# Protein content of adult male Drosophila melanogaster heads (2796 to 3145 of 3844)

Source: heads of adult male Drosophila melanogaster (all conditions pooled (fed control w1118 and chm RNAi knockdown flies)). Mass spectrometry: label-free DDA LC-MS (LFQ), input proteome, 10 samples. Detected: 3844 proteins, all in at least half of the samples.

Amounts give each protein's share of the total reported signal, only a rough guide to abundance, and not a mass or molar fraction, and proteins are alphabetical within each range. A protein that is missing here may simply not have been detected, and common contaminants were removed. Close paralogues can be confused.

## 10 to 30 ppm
Abp1 (Drebrin-like protein) [Q9VU84]; Acyp2 (Acylphosphatase-2) [Q9VF36]; Ae2 (Anion exchange protein) [Q8IQD4]; Agps (Alkylglycerone-phosphate synthase) [Q9V778]; Akt (RAC serine/threonine-protein kinase) [Q8INB9]; Alg2 (ALG2, alpha-1,3/1,6-mannosyltransferase) [Q9VZU8]; alpha-Est1 (Alpha-Esterase-1) [Q9VIC3]; alpha-Est10 (Carboxylic ester hydrolase) [A0A0B4K604]; alpha-Man-Ib (alpha-1,2-Mannosidase) [Q9VAP8]; Alr (Sulfhydryl oxidase) [Q7KUU5]; Ama (Protein amalgam) [P15364]; Ankrd49 (Ankyrin repeat domain-containing protein 49) [Q9V3Y0]; anon-EST:fe1A7 (Serine-arginine repetitive matrix 2/3/4, isoform F) [A8JNI2]; Arp10 (Actin-related protein 10, isoform A) [Q9VWE8]; Art4 (Probable histone-arginine methyltransferase CARMER) [Q9VH48]; Arts (Artemis, isoform A) [Q9VV82]; AsnS (Asparagine synthetase) [Q7KTW9]; AstA (Allatostatin-A) [Q9VC44]; Bap60 (Brahma-associated protein of 60 kDa) [Q9VYG2]; BcDNA:LP01642 (GEO09033p1) [Q9VYV6]; BcDNA:RH62365 (acylphosphatase) [Q9VMR9]; BcDNA:RH62928 (lysozyme) [Q8SY67]; BcDNA:SD10385 (Solute carrier family 66 member 2) [M9PCE7]; BEAF-32 (Boundary element associated factor) [Q7JN06]; beat-VII (Beaten path VII) [Q9VBC9]; BG:DS04929.1 (Anoctamin) [X2JE80]; bocks (LEM domain-containing protein Bocksbeutel) [Q709R6]; bonsai (Small ribosomal subunit protein uS15m) [Q8WTC1].
c-SPH64 (RH69521p) [Q8SXE1]; Capr (Caprin homolog) [Q9I7D3]; Cftr (CF transmembrane conductance regulator, isoform A) [Q9VC63]; cg (Combgap, isoform F) [A8DYD3]; CG10220 (RH47216p) [A1Z9W2]; CG11016 (Uncharacterized protein, isoform B) [B7YZX9]; CG12056 (Neuferricin homolog) [Q9W376]; CG12649 (Uncharacterized protein, isoform G) [M9NGX5]; CG16804 (Mevalonate kinase) [Q7K2V9]; CG17683 (Probable cytosolic Fe-S cluster assembly factor CG17683) [Q8SYS7]; CG18508 (UPF0729 protein CG18508) [O97172]; CG18618 (Juvenile hormone binding protein 6, isoform B) [Q59E08]; CG2811 (Putative gamma-glutamylcyclotransferase CG2811) [Q9W0Y2]; CG30291 (CDK5RAP3 protein homolog) [Q95SK3]; CG30491;CG30495 (NADP-retinol dehydrogenase) [Q7JUS1]; CG31760 (Probable G-protein coupled receptor CG31760) [Q9VKA4]; CG33091 (Uncharacterized protein, isoform A) [Q9VBU0]; CG4098-PA (Nudix hydrolase domain-containing protein) [Q9VV83]; CG42683 (Uncharacterized protein, isoform A) [Q8IR92]; CG4646 (UPF0587 protein CG4646) [A1Z9A2]; CG4953 (Probable trafficking protein particle complex subunit 13 homolog) [Q95TN1]; CG5412 (Esterase CG5412) [Q9VDL1]; CG7990 (Post-GPI attachment to proteins factor 2-like) [Q9VWK6]; CG8635 (Zinc finger CCCH domain-containing protein 15 homolog) [Q7JWR9]; CG8745 (Alanine--glyoxylate aminotransferase 2-like) [Q9VU95]; CHMP2B (Charged multivesicular body protein 2b) [Q9VRJ5]; Cip4 (Cdc42-interacting protein 4, isoform J) [M9PBP3]; ck (Myosin-VIIa) [Q9V3Z6].
cN-IIIB (7-methylguanosine phosphate-specific 5'-nucleotidase) [Q9W197]; Coq7 (5-demethoxyubiquinone hydroxylase, mitochondrial) [Q9W3W4]; Cow (Proteoglycan Cow) [Q9VCR3]; crhbp (IP18706p) [Q9VA76]; crok (UPAR/Ly6 domain-containing protein crok) [Q9VKA0]; crol (CROL ALPHA) [O61360]; CSN1b (COP9 signalosome complex subunit 1b) [Q9VVU5]; CSN8 (COP9 signalosome complex subunit 8) [Q7KTH8]; CstF50 (Cleavage stimulation factor 50 kD subunit) [Q9V9V0]; CstF64 (Cleavage stimulation factor 64 kD subunit) [Q9VE52]; CT22143 (IP11255p) [Q9VP08]; CT32186 (Uncharacterized protein, isoform G) [A0A126GUS1]; CT35363 (Neural cell adhesion molecule 2) [Q59E14]; Cyp4g1 (Cytochrome P450 4g1) [Q9V3S0]; dare (NADPH:adrenodoxin oxidoreductase, mitochondrial) [Q9V3T9]; dcma (Decima, isoform C) [Q059C4]; DCTN4-p62 (Dynactin 4, p62 subunit) [Q7K130]; dl (Embryonic polarity protein dorsal) [P15330]; Dlc90F (Dynein light chain Tctex-type) [Q94524]; Dmc1 (Uncharacterized protein, isoform A) [Q0E9B5]; Dmel\CG10680 (RH02620p) [Q9VIQ5]; Dmel\CG10973 (LD28549p) [Q95RI2]; Dmel\CG11147 (RH61964p) [Q9VMM9]; Dmel\CG11951 (Aminopeptidase) [Q9VAM2]; Dmel\CG1275 (Uncharacterized protein, isoform D) [Q7KV99]; Dmel\CG13018 (Cytochrome c oxidase assembly factor 5) [Q4V429]; Dmel\CG13795 (FI17140p1) [Q9VLY3]; Dmel\CG14516 (Aminopeptidase) [Q9VAP0].
Dmel\CG14630 (Gamma-butyrobetaine dioxygenase) [Q9W5B5]; Dmel\CG14688 (Phytanoyl-CoA dioxygenase domain containing 1) [Q9VGY8]; Dmel\CG14812 (EG:131F2.3 protein) [O96824]; Dmel\CG15890 (FI18259p1) [Q9VY22]; Dmel\CG16953 (GH12359p) [Q9VDK9]; Dmel\CG18528 (RE57978p) [Q9VC87]; Dmel\CG1909 (GH22690p) [Q7K4Y8]; Dmel\CG2064 (NADP-retinol dehydrogenase) [A1Z729]; Dmel\CG2201 (LD20874p) [Q9V9R4]; Dmel\CG30158 (FI21445p1) [A1Z6R7]; Dmel\CG31606 (Uncharacterized protein) [Q8IPG8]; Dmel\CG3226 (Calcyclin-binding protein) [Q9W3Y3]; Dmel\CG3246 (FI04421p) [Q9VQR0]; Dmel\CG33116 (FI05338p) [Q9VIU4]; Dmel\CG3842 (GH10714p) [Q9W404]; Dmel\CG40470 (Aminopeptidase) [Q7PLV6]; Dmel\CG41099 (Uncharacterized protein, isoform B) [Q7PLP4]; Dmel\CG43091 (HDC15077) [Q6IJE8]; Dmel\CG43795 (G_PROTEIN_RECEP_F3_4 domain-containing protein) [A8DY43]; Dmel\CG5001 (Uncharacterized protein, isoform C) [M9NCP5]; Dmel\CG5131 (Mitochondrial inner membrane protease ATP23) [Q9VJD0]; Dmel\CG5853 (FI22810p1) [Q9VL61]; Dmel\CG5854 (LD23561p) [Q9VCF8]; Dmel\CG5890 (IP07559p) [A0A4P1SAA7]; Dmel\CG6357 (Cathepsin propeptide inhibitor domain-containing protein) [A1Z9I0]; Dmel\CG6870 (GEO08203p1) [Q9VJC0]; Dmel\CG7656 (Uncharacterized protein, isoform A) [Q8IQM5]; Dmel\CG7724 (GH25466p) [Q9VVE3].
Dmel\CG7829 (trypsin) [Q9VAG3]; Dmel\CG8032 (LD37279p) [Q9VHN8]; Dmel\CG8043 (GH14121p) [Q9VHN4]; Dmel\CG8397 (DUF2012 domain-containing protein) [A1ZA83]; Dmel\CG8607 (Uncharacterized protein) [Q9VS44]; Dmel\CG8963 (Poly(A) binding protein interacting protein 1, isoform E) [A0A0B4K891]; Dmel\CG9135 (CG9135 protein) [Q9VMI5]; Dmel\CG9330 (ATP-binding cassette sub-family F member 3) [Q9VW13]; Dmel\CG9536 (LD47671p) [Q9VMD2]; Dmel\CG9953 (Serine protease K12H4.7) [Q9VS02]; Dmtn (Dementin, isoform G) [B7Z0W3]; Dm_2L:23546 (Uncharacterized protein, isoform D) [M9PC65]; dnd (ADP-ribosylation factor-like protein 3) [Q9VD64]; Dpck (Dephospho-CoA kinase) [Q9VI57]; DPCoAC (Dephosphocoenzyme A carrier, isoform B) [Q8IN53]; Dpy-30L1 (Protein dpy-30 homolog) [Q9VKQ9]; dre4 (FACT complex subunit spt16) [Q8IRG6]; dsh (Segment polarity protein dishevelled) [P51140]; EG:125H10.1 (SD17974p) [O76874]; eIF2Bdelta (Eukaryotic translation initiation factor 2B subunit delta, isoform B) [Q0E8X6]; eIF2Bgamma (Eukaryotic translation initiation factor 2B subunit gamma) [A1ZA22]; eIF4B (Eukaryotic initiation factor 4B) [Q7PLL3]; Exo84 (Exocyst 84, isoform A) [Q9VBI4]; fat-spondin (Fat-spondin) [Q7KN04]; fh (Frataxin homolog, mitochondrial) [Q9W385]; FMRFa (FMRFamide-related peptides) [P10552]; GABA-B-R1 (IP03705p) [Q9V3Q9]; Gbp1 (GEO12066p1) [A1ZAQ9].
Gfrl (Glial cell line-derived neurotrophic family receptor-like, isoform M) [A0A0B4LIE3]; gh06087 (Uncharacterized protein, isoform A) [Q86BM0]; GILT2 (GILT-like protein 2) [Q9VCK1]; GM130 (Golgi matrix protein 130 kD) [Q9W289]; Gmd (GDP-mannose 4,6 dehydratase) [Q9VMW9]; Gmer (Probable GDP-L-fucose synthase) [Q9W1X8]; Gmppa (Mannose-1-phosphate guanylyltransferase regulatory subunit alpha) [Q8SXU3]; GstE5 (Glutathione S transferase E5) [A1ZB70]; GV1 (GV1, isoform A) [Q9W080]; hrm (Hermes, isoform A) [Q7JWI7]; Hsc20 (Heat shock protein cognate 20) [A8JNT7]; HSPC300 (FI14118p) [Q8MLQ0]; HtrA2 (Serine protease HTRA2, mitochondrial) [Q9VFJ3]; HUWE1 (Uncharacterized protein, isoform G) [X2JF83]; Hydr1 (Alpha/beta hydrolase 1, isoform B) [E2QCN3]; Ibf1 (Insulator binding factor 1, isoform B) [A0A0B4LGV6]; Idgf1 (Chitinase-like protein Idgf1) [Q8MM24]; Ipo9 (Importin-9) [Q9VGP4]; IRSp53 (Insulin receptor substrate 53 kDa, isoform A) [Q8IQE6]; Iru (E3 ubiquitin-protein ligase Iruka) [Q9VHI7]; jeb (GH16255p) [Q95NU8]; JhI-21 (Amino acid transporter protein JHI-21) [Q9VKC2]; jus (Julius seizure, isoform D) [A0A0B4KHA7]; Lamtor2 (Ragulator complex protein LAMTOR2 homolog) [Q9V8I2]; lectin-24Db (HL05328p) [Q9VQX3]; LeuRS-m (leucine--tRNA ligase) [Q9VZ82]; lincRNA.804 (Uncharacterized protein, isoform B) [Q9VE88]; Lnpk (Endoplasmic reticulum junction formation protein lunapark) [Q7K2N0].
loqs (Protein Loquacious) [Q9VJY9]; Lpin (Lipin, isoform C) [A0A0B4JD00]; MAP1B (Methionine aminopeptidase) [Q9VKV9]; mbl (Protein muscleblind) [O16011]; mbo (Nuclear pore complex protein Nup88) [Q9GYU8]; mdy (O-acyltransferase) [Q960U8]; mei-P26 (Protein meiotic P26) [M9PH32]; MEP-1 (MEP-1, isoform A) [Q0E8J0]; Miga (Mitoguardin) [Q9W3F7]; mip120 (Protein lin-54 homolog) [A1Z9E2]; mip130 (LD07342p) [Q9W542]; mle (Dosage compensation regulator mle) [P24785]; Mlf (Myeloid leukemia factor) [Q9NKV0]; Moca-cyp (Moca-cyp, isoform A) [Q9VAW1]; mRpL30 (Large ribosomal subunit protein uL30m) [Q9W4I3]; mRpL46 (Mitochondrial ribosomal protein L46) [Q9W086]; mRpS10 (Small ribosomal subunit protein uS10m) [Q9VFB2]; mRpS17 (GEO07594p1) [Q9W199]; mRpS25 (Small ribosomal subunit protein mS25) [Q9VY28]; mRpS34 (Mitochondrial ribosomal protein S34) [Q9VV39]; mRpS6 (Small ribosomal subunit protein bS6m) [Q9VZD5]; msps (Protein mini spindles) [Q9VEZ3]; mt:ATPase6 (ATP synthase subunit a) [P00850]; mxt (Eukaryotic translation initiation factor 4E-binding protein Mextli) [Q9VR35]; Neurochondrin (Neurochondrin homolog) [Q9VI25]; Nmnat (Nicotinamide-nucleotide adenylyltransferase) [Q9VC03]; nocte (No circadian temperature entrainment, isoform D) [M9PE74]; Nup214 (Nuclear pore complex protein Nup214) [Q9W1X4].
Nup44A (Nucleoporin seh1) [Q7K2X8]; Oatp58Dc (Solute carrier organic anion transporter family member) [Q9W269]; Obp57a (General odorant-binding protein 57a) [Q8MKK0]; Ostm1 (GH26007p) [Q95SH7]; Otud6 (ubiquitinyl hydrolase 1) [Q9VUN9]; P4-ATPase (Phospholipid-transporting ATPase) [X2J9M9]; Patronin (Patronin) [A1ZAU8]; PCNA2 (Proliferating cell nuclear antigen 2) [Q9VIT0]; Pex14 (Peroxin 14) [Q9VPB8]; Pgant7 (N-acetylgalactosaminyltransferase 7) [Q8MV48]; PhLP2 (Phosducin-like protein 2) [Q8MR62]; Picot (Putative inorganic phosphate cotransporter) [Q9V7S5]; POLDIP2 (GH11824p) [Q9VNC0]; Ppox (Protoporphyrinogen oxidase) [Q9VC52]; PPP4R2r (Serine/threonine-protein phosphatase 4 regulatory subunit 2) [Q9W2U4]; Ppt1 (Palmitoyl-protein thioesterase 1) [Q9W3C7]; Prp39 (Pre-mRNA-processing factor 39) [Q7KRW8]; Ptp61F (Tyrosine-protein phosphatase non-receptor type 61F) [Q9W0G1]; Ptpmeg2 (Protein tyrosine phosphatase Meg2, isoform G) [M9MS42]; pum (Maternal protein pumilio) [P25822]; Pvr (Receptor protein-tyrosine kinase) [B6IDV6]; Q9VA71 (FI19924p1); qkr54B (Quaking related 54B, isoform A) [Q7KNS5]; RabGGTa (Geranylgeranyl transferase type-2 subunit alpha) [Q9VN77]; rb (AP-3 complex subunit beta) [Q9W4K1]; Rbfox1 (RNA-binding Fox protein 1, isoform M) [M9PF74]; Rbpn-5 (LD23155p) [Q9W2M0]; Rbsn-5 (LD29542p) [Q9VLS5].
Reps (RALBP1 associated Eps domain containing, isoform B) [M9NDL7]; Rgk3 (Rad, Gem/Kir family member 3, isoform C) [A8DYK6]; RhoGAP19D (Rho GTPase activating protein at 19D, isoform C) [M9NFH4]; Rim (Rab3 interacting molecule, isoform W) [A0A0B4K742]; Rnf11 (GEO07743p1) [Q8SX35]; robl (Dynein light chain roadblock) [Q7KMS3]; RPA2 (CG9273 protein) [Q9VIH1]; Rpb8 (DNA-directed RNA polymerases I, II, and III subunit RPABC3) [Q9VNZ3]; Rrp1 (Recombination repair protein 1) [P27864]; SamDC (S-adenosylmethionine decarboxylase proenzyme) [P91931]; Sec10 (Exocyst complex component 5) [Q9XTM1]; Sec3 (Exocyst complex component 1) [Q9VVG4]; SF1 (Branchpoint-bridging protein) [Q9VEJ1]; Sf3a2 (Splicing factor 3A subunit 2) [Q9VU15]; Sf3b5 (Splicing factor 3B subunit 5) [Q9VHI4]; Sgt1 (CG9617 protein) [Q9VHT3]; shop (Sulfite oxidase, mitochondrial) [Q9VWP4]; sosie (RE05274p) [Q9VC30]; SRPK (SR protein kinase, isoform A) [Q0E965]; Srrm1 (Serine/arginine repetitive matrix protein 1) [Q9VU43]; ssx (Protein sex-lethal) [Q8IH14]; St3 (Sulfotransferase 3, isoform B) [B7YZP4]; Stt3A (Catalytic subunit 3A of the oligosaccharyltransferase complex, isoform A) [Q9VRE0]; Tao (Serine/threonine-protein kinase Tao) [Q0KHQ5]; Tap42 (LD07294p) [Q9VJZ5]; Tbcd (Tubulin-specific chaperone D) [Q9VQ78]; thoc5 (THO complex subunit 5) [Q9W1F4]; Tim17b (Translocase of the inner mitochondrial membrane 17b, isoform A) [Q7PLT4].
Tk (Tachykinins) [Q9VGE8]; Tmem63 (Mechanosensitive cation channel Tmem63) [Q6NP91]; tnc (Tenectin isoform 1) [D0UGE6]; Tsp74F (Tetraspanin) [Q7JZI2]; TyrRS-m (Tyrosine--tRNA ligase, mitochondrial) [Q9W107]; Ubc7 (Ubiquitin-conjugating enzyme E2 G2) [Q9VXE8]; Ufl1 (E3 UFM1-protein ligase 1 homolog) [Q9VI55]; Ugt37D1 (FI03416p) [Q9VJH8]; unc-13-4A (Unc-13-4A, isoform B) [Q9VS41]; Uros1 (Uroporphyrinogen-III synthase) [Q9W3B3]; Vdup1 (FI21816p1) [Q0E8K8]; vls (Protein valois) [Q9VIP8]; Vps45 (Vacuolar protein sorting-associated protein 45) [Q9VHB5]; Wbp2 (WW domain binding protein 2, isoform F) [M9PFH0]; wds (Protein will die slowly) [Q9V3J8]; wtrw (HL04706p) [Q9VHY7]; yata (N-terminal kinase-like protein) [Q9VAH7]; Yp1 (Vitellogenin-1) [P02843]; zetaCOP (Coatomer subunit zeta) [Q9VV89].

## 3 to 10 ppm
Ac76E (Adenylate cyclase type 2) [Q9VW60]; Acbp8 (LD35087p) [Q9VWD5]; Adar (Double-stranded RNA-specific editase Adar) [Q9NII1]; Alg11 (ALG11, alpha-1,2-mannosyltransferase, isoform A) [Q9VP06]; Alk (Anaplastic lymphoma kinase, isoform A) [Q7KJ08]; anon-EST:Posey113 (Uncharacterized protein, isoform B) [M9PGD7]; Ar7 (FI19917p1) [Q9VTL0]; Arfip (Arfaptin) [Q9VGQ8]; Atg4a (Cysteine protease) [M9PBM3]; Balat (Beta-alanine transporter) [Q961J5]; c12.1 (Protein CWC15 homolog) [Q9V3B6]; Ccdc58 (Coiled-coil domain-containing 58, isoform B) [Q7KUT5]; CG11007 (Thioredoxin-related transmembrane protein 2 homolog) [Q7JW12]; CG18661 (UPF0585 protein CG18661) [Q9VLF6]; CG33108 (Actin maturation protease) [Q9VCE8].
CG9416-PA (FXNA-like protease) [Q8MT48]; CG9645 (Peptidase S1 domain-containing protein) [Q8ING0]; Cpr50Cb (Cuticular protein 50Cb) [Q7K2P1]; Cul3 (Cullin 3, isoform C) [Q9V475]; Cul5 (Cullin 5) [Q9VAQ0]; Cypl (Peptidyl-prolyl cis-trans isomerase) [Q9W0Q2]; Dmac2 (Distal membrane arm assembly component 2) [Q9VPC1]; Dmel\CG11975 (LD32381p) [Q9VHJ2]; Dmel\CG12025 (RH22148p) [Q9W073]; Dmel\CG13108 (RH63449p) [Q9VLE1]; Dmel\CG14495 (IP19117p) [A1ZB23]; Dmel\CG17111 (FI17836p1) [Q9VCR4]; Dmel\CG1941 (Acyltransferase) [Q7JYK2]; Dmel\CG32195 (Uncharacterized protein, isoform A) [Q8IQS5]; Dmel\CG6013 (GH10002p) [Q9VE08].
Dmel\CG6356 (FI05810p) [Q9VCA0]; Dmel\CG8549 (Ribosome maturation protein SBDS) [Q9VRY5]; Dmel\CG9427 (GH19763p) [Q9VHA5]; drpr (Protein draper) [Q9W0A0]; Edg78E (Pupal cuticle protein Edg-78E) [P27779]; eIF2Bepsilon (Eukaryotic translation initiation factor 2B subunit epsilon, isoform A) [Q9W541]; flfl (Serine/threonine-protein phosphatase 4 regulatory subunit 3) [Q9VFS5]; fs(1)h (Homeotic protein female sterile) [P13709]; FucT6 (Alpha-(1,6)-fucosyltransferase) [Q9VYV5]; galla-2 (MIP18 family protein galla-2) [Q9VTC4]; gw (Protein Gawky) [Q8SY33]; IleRS-m (Isoleucyl-tRNA synthetase, mitochondrial) [Q9VUY4]; Iqsec (FI21420p1) [Q9VP80]; Jasper (JIL-1 anchoring and stabilizing protein, isoform A) [Q9VAA9]; Kap-alpha1 (Importin subunit alpha) [O76521].
Kaz (E3 ubiquitin-protein transferase MAEA) [Q8MSB1]; kis (Kismet, isoform C) [B7Z002]; MetRS-m (Methionine--tRNA ligase, mitochondrial) [Q9VFL5]; mnb (Serine/threonine-protein kinase minibrain) [P49657]; mRpL28 (Large ribosomal subunit protein bL28m) [Q9VMX0]; mRpL47 (Large ribosomal subunit protein uL29m) [Q8T3V6]; mRpL9 (Large ribosomal subunit protein bL9m) [Q9VF89]; mRpS31 (Mitochondrial ribosomal protein S31) [Q9VUX1]; mRpS5 (Mitochondrial ribosomal protein S5, isoform A) [Q8SYP9]; MTA1-like (Metastasis associated 1-like, isoform B) [Q9VNF7]; Pex3 (Peroxisomal biogenesis factor 3) [Q9VUL8]; Phk-3 (GEO07322p1) [Q9W0X2]; Polr2A (DNA-directed RNA polymerase II subunit RPB1) [P04052]; Prx4 (thioredoxin-dependent peroxiredoxin) [Q9V3Q4]; Ranbp16 (Ran-binding protein 16) [Q9GQN0].
RpL40 (Ubiquitin-ribosomal protein eL40 fusion protein) [P18101]; RtcB (RNA-splicing ligase RtcB homolog) [Q9VIW7]; Sdc (Syndecan) [P49415]; Snr1 (GH08712p) [Q24090]; SP55 (GH19262p) [Q9VFM0]; swm (Zinc finger protein swm) [Q9VIV2]; Tango1 (Transport and Golgi organization protein 1) [Q9VMA7]; Tlk (Tousled-like kinase, isoform I) [B7Z120]; Tnpo (Transportin-1) [Q9VRV8]; Tre1 (Protein trapped in endoderm-1) [Q9NDM2]; U4-U6-60K (SD09427p) [Q9VVI0]; Ublcp1 (Ubiquitin-like domain-containing CTD phosphatase 1) [Q9XZ16]; Ugt36D1 (UDP-glucuronosyltransferase) [Q9VJ46]; vig2 (Vig2, isoform B) [Q9VBX3]; vlc (RE52822p) [A1Z6H4].
Wdr82 (WD repeat-containing protein 82) [Q9VLN1]; XNP (Transcriptional regulator ATRX homolog) [Q9GQN5]; Zdhhc8 (Palmitoyltransferase ZDHHC8) [Q9W345]; Zpr1 (Zinc finger protein ZPR1) [Q9W379].